# png-1 (Peptide-N(4)-(N-acetyl-beta-glucosaminyl)asparagine amidase), Caenorhabditis elegans

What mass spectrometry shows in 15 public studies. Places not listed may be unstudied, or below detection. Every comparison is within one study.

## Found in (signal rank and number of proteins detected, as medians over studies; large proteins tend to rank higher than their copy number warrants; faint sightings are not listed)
• young adult | rank 1800 of 5200 (2 studies, 1500 to 2100)
• whole animal | rank 1900 of 5000 (3 studies, 1300 to 2500)
• L4 larva | rank 2600 of 6000 (1 study)
• larva | rank 2000 of 3300 (1 study)
• whole organism | rank 2400 of 4100 (4 studies, 2000 to 2800)
• whole body | rank 3200 of 5200 (3 studies, 1700 to 3600)

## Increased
• added Sip1 vs no added chaperone [insoluble fraction of lysate from non-synchronized hsp-17 deletion Caenorhabditis elegans heated at 37 °C]: 1.9× (n=4)
• adult day 12 vs adult day 2, both control RNAi [whole adult Caenorhabditis elegans worms fed E. coli HT115]: 22× (n=5)

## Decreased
• added Sip1 vs no added chaperone [soluble fraction of lysate from non-synchronized hsp-17 deletion Caenorhabditis elegans heated at 37 °C]: 2.7× (n=4)